Tryptophan and indole metabolites in medium conditioned by human BT549 breast cancer cells

BT549 is a triple-negative breast cancer cell line. Here it carried a non-targeting control shRNA and was grown for 48 hours without a medium change. The spent medium was then analysed with a targeted panel of tryptophan-derived metabolites. These include the kynurenine pathway, which starts with the enzymes TDO2 and IDO1, and indole derivatives.

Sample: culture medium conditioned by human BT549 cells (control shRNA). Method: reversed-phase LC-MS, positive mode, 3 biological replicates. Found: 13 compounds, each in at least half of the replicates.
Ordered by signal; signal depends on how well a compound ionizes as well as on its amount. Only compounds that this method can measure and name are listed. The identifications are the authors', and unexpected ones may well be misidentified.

Tryptophan; Indoxyl; 3-Methyleneoxindole; Indole; Picolinic acid; Anthranilic acid; Indole-3-acetaldehyde; Kynurenine; 5-Hydroxytryptophan; 5-Hydroxyindoleacetic acid; N-Formylkynurenine; Indole-3-acetic acid; 3-Methyldioxyindole.

Tryptophan ranks first, as expected for a medium component. Indoxyl, 3-methyleneoxindole and indole rank next. Kynurenine and N-formylkynurenine are low in this control line.